Title: Phosphorylation sites in mouse cortex: TrkC D240A;D242A knock-in versus wild-type littermates (1 to 136 of 1364)

TrkC (Ntrk3) is the receptor tyrosine kinase for neurotrophin-3. At excitatory synapses it also acts as a synaptic organizer by binding the presynaptic receptor tyrosine phosphatase PTPσ. In these mice, two aspartates in the first immunoglobulin-like domain of TrkC were changed to alanine, which abolishes PTPσ binding but leaves neurotrophin-3 binding intact. Whole cortical lysates from knock-in and wild-type littermates were labelled with isobaric tags, and phosphopeptides were enriched on Fe-NTA before analysis.

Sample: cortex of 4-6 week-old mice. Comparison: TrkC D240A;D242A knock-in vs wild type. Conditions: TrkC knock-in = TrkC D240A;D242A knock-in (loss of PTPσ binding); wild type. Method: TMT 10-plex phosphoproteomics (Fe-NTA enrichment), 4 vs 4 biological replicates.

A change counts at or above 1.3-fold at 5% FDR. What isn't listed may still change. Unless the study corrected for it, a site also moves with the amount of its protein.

Of 24457 phosphorylation sites compared, 602 were higher and 762 lower in “TrkC knock-in” than in “wild type”.

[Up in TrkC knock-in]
Clathrin interactor 1 (Clint1 S235+S240) [Q99KN9]: 2.1×, 4/4 agree, q=0.004; Phospholipid phosphatase-related protein type 2 (Plppr2 S330+S334) [Q8VCY8]: 2×, 4/4 agree, q=0.01; Disks large homolog 3 (Dlg3 S386) [P70175]: 2×, 4/4 agree, q=0.02; Hydroxyproline dehydrogenase (Prodh2 S72) [Q8VCZ9]: 2×, 4/4 agree, q=0.02; Bridge-like lipid transfer protein family member 1 (Bltp1 S1320+S1323) [A2AAE1]: 1.9×, 4/4 agree, q=0.007; ATP-binding cassette sub-family F member 2 (Abcf2 S354) [Q99LE6]: 1.9×, 4/4 agree, q=0.004; [F-actin]-monooxygenase MICAL3 (Mical3 T1289) [Q8CJ19]: 1.9×, 4/4 agree, q=0.008; ATP-dependent RNA helicase DDX3X (Ddx3x S63) [Q62167]: 1.9×, 4/4 agree, q=0.04; Liprin-alpha-3 (Ppfia3 S1164) [P60469]: 1.9×, 4/4 agree, q=0.01; Tubulin alpha-1A chain (Tuba1a/Tuba4a S158) [P68369]: 1.9×, 4/4 agree, q=0.02; ATP-dependent RNA helicase DDX3X (Ddx3x S70+S71) [Q62167]: 1.8×, 4/4 agree, q=0.02; N-chimaerin (Chn1 T192) [Q91V57]: 1.8×, 4/4 agree, q=0.006; Solute carrier family 12 member 2 (Slc12a2 T223) [P55012]: 1.8×, 4/4 agree, q=0.02; Rho guanine nucleotide exchange factor TIAM1 (Tiam1 T1456+S1463) [Q60610]: 1.8×, 4/4 agree, q=0.02.
Solute carrier family 12 member 2 (Slc12a2 T205) [P55012]: 1.8×, 4/4 agree, q=0.006; Phosphatase and actin regulator 1 (Phactr1 S149) [Q2M3X8]: 1.8×, 4/4 agree, q=0.01; CAP-Gly domain-containing linker protein 3 (Clip3 T514) [B9EHT4]: 1.8×, 4/4 agree, q=0.01; Alpha-adducin (Add1/Add3/Add2 T722+S724) [Q9QYC0]: 1.8×, 4/4 agree, q=0.009; LIM domain-containing protein 2 (Limd2 S30+S32) [Q8BGB5]: 1.8×, 4/4 agree, q=0.006; Protein piccolo (Pclo T3684) [Q9QYX7]: 1.8×, 4/4 agree, q=0.04; Rabphilin-3A (Rph3a T514+S517) [P47708]: 1.8×, 4/4 agree, q=0.01; Microtubule-associated protein 2 (Map2 S458) [P20357]: 1.7×, 4/4 agree, q=0.03; Protein PRRC2A (Prrc2a S166) [Q7TSC1]: 1.7×, 4/4 agree, q=0.02; Myristoylated alanine-rich C-kinase substrate (Marcks S160+S163) [P26645]: 1.7×, 4/4 agree, q=0.007; SH3 and multiple ankyrin repeat domains protein 1 (Shank1 S558) [D3YZU1]: 1.7×, 4/4 agree, q=0.008; F-box only protein 42 (Fbxo42 T419) [Q6PDJ6]: 1.7×, 4/4 agree, q=0.01; Centrosomal protein of 170 kDa (Cep170 S1296) [Q6A065]: 1.7×, 4/4 agree, q=0.02; WD repeat-containing protein 44 (Wdr44 S264+T273) [Q6NVE8]: 1.7×, 4/4 agree, q=0.009.
Formin-like protein 2 (Fmnl2 T202) [A2APV2]: 1.7×, 4/4 agree, q=0.009; Glutamate receptor ionotropic, NMDA 2B (Grin2b T1183) [Q01097]: 1.7×, 4/4 agree, q=0.007; Microtubule-associated protein 1A (Map1a T1806) [Q9QYR6]: 1.7×, 4/4 agree, q=0.007; Zinc transporter ZIP12 (Slc39a12 S505) [Q5FWH7]: 1.7×, 4/4 agree, q=0.02; CaM kinase-like vesicle-associated protein (Camkv T321) [Q3UHL1]: 1.7×, 4/4 agree, q=0.04; Syntaxin-binding protein 1 (Stxbp1 S328) [O08599]: 1.7×, 4/4 agree, q=0.004; Calcium/calmodulin-dependent protein kinase type IV (Camk4 T196) [P08414]: 1.7×, 4/4 agree, q=0.006; U2 snRNP-associated SURP motif-containing protein (U2surp S85) [Q6NV83]: 1.7×, 4/4 agree, q=0.008; Inositol-trisphosphate 3-kinase A (Itpka S20) [Q8R071]: 1.7×, 4/4 agree, q=0.02; BTB/POZ domain-containing protein KCTD8 (Kctd8 S429) [Q50H33]: 1.7×, 4/4 agree, q=0.007; Myelin-associated glycoprotein (Mag S565) [P20917]: 1.7×, 4/4 agree, q=0.007; S-adenosylhomocysteine hydrolase-like protein 1 (Ahcyl1/Ahcyl2 S255) [Q80SW1]: 1.7×, 4/4 agree, q=0.04; Gamma-aminobutyric acid receptor subunit gamma-2 (Gabrg2 S381+T386) [P22723]: 1.7×, 4/4 agree, q=0.009; Voltage-dependent N-type calcium channel subunit alpha-1B (Cacna1b S48) [O55017]: 1.7×, 4/4 agree, q=0.006.
Potassium voltage-gated channel subfamily B member 1 (Kcnb1 S655+S659) [Q03717]: 1.6×, 4/4 agree, q=0.01; Membrane-associated phosphatidylinositol transfer protein 1 (Pitpnm1 S1234+S1236) [O35954]: 1.6×, 4/4 agree, q=0.01; Neuron navigator 3 (Nav3 S1189+S1193) [Q80TN7]: 1.6×, 4/4 agree, q=0.009; PHD finger protein 24 (Phf24 S322) [Q80TL4]: 1.6×, 4/4 agree, q=0.03; UBX domain-containing protein 6 (Ubxn6 S78) [Q99PL6]: 1.6×, 4/4 agree, q=0.02; APC membrane recruitment protein 2 (Amer2 S668) [Q8CCJ4]: 1.6×, 4/4 agree, q=0.01; RNA exonuclease 1 homolog (Rexo1 S788) [Q7TT28]: 1.6×, 4/4 agree, q=0.01; ATP-dependent RNA helicase DDX3Y (Ddx3y/Ddx3x S592) [Q62095]: 1.6×, 4/4 agree, q=0.01; Kinase suppressor of Ras 2 (Ksr2 S400) [Q3UVC0]: 1.6×, 4/4 agree, q=0.02; Microtubule-associated protein 2 (Map2 S1680) [P20357]: 1.6×, 4/4 agree, q=0.03; Stromal interaction molecule 1 (Stim1 S567) [P70302]: 1.6×, 4/4 agree, q=0.04; Rap guanine nucleotide exchange factor 5 (Rapgef5 S458) [Q8C0Q9]: 1.6×, 4/4 agree, q=0.007; SRC kinase signaling inhibitor 1 (Srcin1 S617) [Q9QWI6]: 1.6×, 4/4 agree, q=0.02; SH3 and multiple ankyrin repeat domains protein 3 (Shank3 S771) [Q4ACU6]: 1.6×, 4/4 agree, q=0.02.
SLIT-ROBO Rho GTPase-activating protein 3 (Srgap3 S407+S410) [Q812A2]: 1.6×, 4/4 agree, q=0.02; Heat shock 70 kDa protein 4L (Hspa4l T571) [P48722]: 1.6×, 4/4 agree, q=0.04; Leucine-rich repeat transmembrane neuronal protein 4 (Lrrtm4 S473) [Q80XG9]: 1.6×, 4/4 agree, q=0.03; Cyclin-Y (Ccny S66) [Q8BGU5]: 1.6×, 4/4 agree, q=0.02; Serine/threonine-protein kinase PLK2 (Plk2 S30) [P53351]: 1.6×, 4/4 agree, q=0.04; Immunoglobulin-like domain-containing receptor 2 (Ildr2 S414+S418) [B5TVM2]: 1.6×, 4/4 agree, q=0.03; Alpha-soluble NSF attachment protein (Napa/Napb T118) [Q9DB05]: 1.6×, 4/4 agree, q=0.006; Protein PRRC2C (Prrc2c S290) [Q3TLH4]: 1.6×, 4/4 agree, q=0.01; Palmdelphin (Palmd S515) [Q9JHU2]: 1.6×, 4/4 agree, q=0.01; E3 ubiquitin-protein ligase HECW2 (Hecw2 S443) [Q6I6G8]: 1.6×, 4/4 agree, q=0.01; Plakophilin-4 (Pkp4 S289) [Q68FH0]: 1.6×, 4/4 agree, q=0.009; Rho GTPase-activating protein 32 (Arhgap32 S878+S882) [Q811P8]: 1.6×, 4/4 agree, q=0.04.

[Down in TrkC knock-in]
Cytosol aminopeptidase (Lap3 S228+T230) [Q9CPY7]: 16×, 4/4 agree, q=0.02; Transformer-2 protein homolog beta (Tra2b T33) [P62996]: 3.9×, 4/4 agree, q=0.006; Centrosomal protein of 170 kDa protein B (Cep170b S1258) [Q80U49]: 2.9×, 4/4 agree, q=0.01; SH3 and multiple ankyrin repeat domains protein 3 (Shank3 Y122) [Q4ACU6]: 2.6×, 4/4 agree, q=0.004; Serine/arginine-rich splicing factor 4 (Srsf4 S455) [Q8VE97]: 2.5×, 4/4 agree, q=0.004; Protein piccolo (Pclo S4598) [Q9QYX7]: 2.5×, 4/4 agree, q=0.008; Roundabout homolog 1 (Robo1 S1123) [O89026]: 2.5×, 4/4 agree, q=0.02; Neuronal membrane glycoprotein M6-a (Gpm6a S270) [P35802]: 2.5×, 4/4 agree, q=0.006; Vesicle-fusing ATPase (Nsf S343) [P46460]: 2.5×, 4/4 agree, q=0.01; Clathrin interactor 1 (Clint1 S307+T316) [Q99KN9]: 2.4×, 4/4 agree, q=0.01; Microtubule-associated protein 1B (Map1b S1662+S1686) [P14873]: 2.4×, 4/4 agree, q=0.02; Ras-related protein Rab-4A (Rab4a S204) [P56371]: 2.4×, 4/4 agree, q=0.03; Serine/arginine repetitive matrix protein 2 (Srrm2 S295+S323) [Q8BTI8]: 2.3×, 4/4 agree, q=0.009; Serine/arginine-rich splicing factor 4 (Srsf4 S291+S293) [Q8VE97]: 2.3×, 4/4 agree, q=0.04; Cell division cycle and apoptosis regulator protein 1 (Ccar1 T624) [Q8CH18]: 2.3×, 4/4 agree, q=0.008; Transformer-2 protein homolog beta (Tra2b T33+S37) [P62996]: 2.3×, 4/4 agree, q=0.007.
Microtubule-associated protein 1A (Map1a S991) [Q9QYR6]: 2.3×, 4/4 agree, q=0.02; Transformer-2 protein homolog beta (Tra2b S22) [P62996]: 2.3×, 4/4 agree, q=0.02; Kinase suppressor of Ras 1 (Ksr1 S297) [Q61097]: 2.3×, 4/4 agree, q=0.007; Breakpoint cluster region protein (Bcr S461) [Q6PAJ1]: 2.3×, 4/4 agree, q=0.008; Serine/arginine repetitive matrix protein 3 (Srrm3 S333+S340) [Q80WV7]: 2.2×, 4/4 agree, q=0.008; Tau-tubulin kinase 2 (Ttbk2 S1189) [Q3UVR3]: 2.2×, 4/4 agree, q=0.01; IQ motif and SEC7 domain-containing protein 1 (Iqsec1 S88) [Q8R0S2]: 2.2×, 4/4 agree, q=0.006; Monocarboxylate transporter 2 (Slc16a7 S445) [O70451]: 2.2×, 4/4 agree, q=0.01; Calsyntenin-2 (Clstn2 S950) [Q9ER65]: 2.2×, 4/4 agree, q=0.01; Potassium voltage-gated channel subfamily B member 1 (Kcnb1 T781) [Q03717]: 2.2×, 4/4 agree, q=0.02; Kinesin-like protein KIF1A (Kif1a S1537) [P33173]: 2.1×, 4/4 agree, q=0.009; Transcription factor 4 (Tcf4 S66) [Q60722]: 2.1×, 4/4 agree, q=0.01; Regulator of G-protein signaling 17 (Rgs17 S55) [Q9QZB0]: 2.1×, 4/4 agree, q=0.02; Uncharacterized protein KIAA1671 (Kiaa1671 S179) [Q8BRV5]: 2.1×, 4/4 agree, q=0.008; Regulating synaptic membrane exocytosis protein 1 (Rims1 S1219) [Q99NE5]: 2.1×, 4/4 agree, q=0.01; Solute carrier family 35 member D3 (Slc35d3 S366) [Q8BGF8]: 2.1×, 4/4 agree, q=0.01.
Ephrin-B2 (Efnb2 S263) [P52800]: 2.1×, 4/4 agree, q=0.007; Pre-mRNA 3'-end-processing factor FIP1 (Fip1l1 S479+S487) [Q9D824]: 2.1×, 4/4 agree, q=0.01; Janus kinase and microtubule-interacting protein 3 (Jakmip3 S622) [Q5DTN8]: 2.1×, 4/4 agree, q=0.01; Serine/threonine-protein kinase DCLK1 (Dclk1 S352) [Q9JLM8]: 2.1×, 4/4 agree, q=0.01; Sodium-dependent neutral amino acid transporter SLC6A17 (Slc6a17 T8) [Q8BJI1]: 2.1×, 4/4 agree, q=0.01; Voltage-dependent L-type calcium channel subunit beta-4 (Cacnb4 S474) [Q8R0S4]: 2.1×, 4/4 agree, q=0.04; NSFL1 cofactor p47 (Nsfl1c S140) [Q9CZ44]: 2×, 4/4 agree, q=0.009; Peptidyl-prolyl cis-trans isomerase G (Ppig T561) [A2AR02]: 2×, 4/4 agree, q=0.02; Microtubule-associated protein 1B (Map1b S1317) [P14873]: 2×, 4/4 agree, q=0.008; Putative RNA-binding protein Luc7-like 2 (Luc7l2 S281+S283) [Q7TNC4]: 2×, 4/4 agree, q=0.01; Centrosomal protein of 170 kDa protein B (Cep170b T338) [Q80U49]: 2×, 4/4 agree, q=0.009; Zinc finger Ran-binding domain-containing protein 2 (Zranb2 S280) [Q9R020]: 2×, 4/4 agree, q=0.03; Zinc finger Ran-binding domain-containing protein 2 (Zranb2 S316) [Q9R020]: 2×, 4/4 agree, q=0.01; Zinc finger Ran-binding domain-containing protein 2 (Zranb2 S316+S318) [Q9R020]: 2×, 4/4 agree, q=0.007; Arf-GAP domain and FG repeat-containing protein 1 (Agfg1 S293) [Q8K2K6]: 2×, 4/4 agree, q=0.02; Protein NDRG1 (Ndrg1 S344) [Q62433]: 2×, 4/4 agree, q=0.02.
Regulator of G-protein signaling 12 (Rgs12 S859) [Q8CGE9]: 2×, 4/4 agree, q=0.01; Phosphatidate phosphatase LPIN1 (Lpin1 S320) [Q91ZP3]: 2×, 4/4 agree, q=0.02; Rabenosyn-5 (Rbsn S214+S218) [Q80Y56]: 2×, 4/4 agree, q=0.01; Leucine-rich repeat-containing protein 7 (Lrrc7 S1206) [Q80TE7]: 2×, 4/4 agree, q=0.006; Segment polarity protein dishevelled homolog DVL-3 (Dvl3 S601) [Q61062]: 2×, 4/4 agree, q=0.007; OCIA domain-containing protein 1 (Ociad1 S123) [Q9CRD0]: 2×, 4/4 agree, q=0.01; Phosphatidylinositol-3-phosphate phosphatase MTMR7 (Mtmr7 S574+T578) [Q9Z2C9]: 2×, 4/4 agree, q=0.009; Claudin-11 (Cldn11 S198) [Q60771]: 2×, 4/4 agree, q=0.006; Transformer-2 protein homolog beta (Tra2b S46) [P62996]: 2×, 4/4 agree, q=0.008; Regulator of G-protein signaling 7-binding protein (Rgs7bp S38) [Q8BQP9]: 1.9×, 4/4 agree, q=0.009; Voltage-dependent L-type calcium channel subunit beta-4 (Cacnb4 S480) [Q8R0S4]: 1.9×, 4/4 agree, q=0.03; Protein NDRG1 (Ndrg1 S354) [Q62433]: 1.9×, 4/4 agree, q=0.006; Dihydropyrimidinase-related protein 5 (Dpysl5 S532) [Q9EQF6]: 1.9×, 4/4 agree, q=0.01; Voltage-dependent P/Q-type calcium channel subunit alpha-1A (Cacna1a S2202) [P97445]: 1.9×, 4/4 agree, q=0.01; Polyisoprenoid diphosphate/phosphate phosphohydrolase PLPP6 (Plpp6 S24) [Q9D4F2]: 1.9×, 4/4 agree, q=0.01; Membrane-associated guanylate kinase, WW and PDZ domain-containing protein 1 (Magi1 S733) [Q6RHR9]: 1.9×, 4/4 agree, q=0.02.
Titin (Ttn S7277) [A2ASS6]: 1.9×, 4/4 agree, q=0.05; Voltage-dependent L-type calcium channel subunit beta-4 (Cacnb4 S443) [Q8R0S4]: 1.9×, 4/4 agree, q=0.009; Protein piccolo (Pclo S4820+S4824) [Q9QYX7]: 1.9×, 4/4 agree, q=0.01; Calmodulin-regulated spectrin-associated protein 1 (Camsap1 S216) [A2AHC3]: 1.9×, 4/4 agree, q=0.02.

Many of the altered sites sit on synaptic scaffold, active-zone and vesicle proteins: Shank3 Y122, a Piccolo site and an NSF site fall, while sites on Dlg3, Shank1, liprin-α3, Rabphilin-3A, SynGAP and GluN2A rise. A group of splicing regulators (Tra2b, Srsf4, Srrm2, Srrm3) also shows lower phosphorylation. These are phosphopeptide levels in total tissue and are not corrected for the amount of each parent protein.